Title: Protein levels in mouse NIH3T3 fibroblasts sorted in S versus G1 phase

NIH3T3 cells, an immortalized mouse fibroblast line that divides much more slowly than activated T cells or embryonic stem cells, were grown asynchronously. The cells were fixed, immunostained for cell cycle markers and sorted by flow cytometry into G1, S and G2/M populations for proteomics. This comparison sets S-phase cells, which are replicating their DNA, against G1 cells.

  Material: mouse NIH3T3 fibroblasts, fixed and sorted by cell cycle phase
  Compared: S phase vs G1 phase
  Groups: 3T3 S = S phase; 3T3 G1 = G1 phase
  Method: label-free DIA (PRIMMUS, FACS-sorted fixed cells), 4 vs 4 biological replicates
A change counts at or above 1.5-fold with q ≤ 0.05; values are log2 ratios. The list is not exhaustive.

Of 6646 proteins compared, 11 were higher and none lower in “3T3 S” than in “3T3 G1”.

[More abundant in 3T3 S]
symbol	description	log2 ratio
Rrm2	Ribonucleoside-diphosphate reductase subunit M2	+3.3
Cdca5	Sororin	+3.0
Gtse1	G2 and S phase-expressed protein 1	+2.4
Pclaf	PCNA-associated factor	+1.9
Hmmr	Hyaluronan mediated motility receptor	+1.8
Atad2	ATPase family AAA domain-containing protein 2	+1.8
Plk1	Serine/threonine-protein kinase PLK1	+1.5
Tpx2	Targeting protein for Xklp2	+1.5
Aurkb	Aurora kinase B	+1.5
Slbp	Histone RNA hairpin-binding protein	+1.3
Tacc3	Transforming acidic coiled-coil-containing protein 3	+0.8

Rrm2, the ribonucleotide reductase subunit that supplies deoxynucleotides for DNA synthesis, shows the largest rise. Slbp, which handles replication-dependent histone mRNAs, and the PCNA-associated factor Pclaf are also higher, as expected for cells that are replicating DNA and making histones. Sororin and proteins that peak later in the cycle (Plk1, Tpx2, Aurora B, Hmmr) are also higher, consistent with their accumulation beginning during S phase.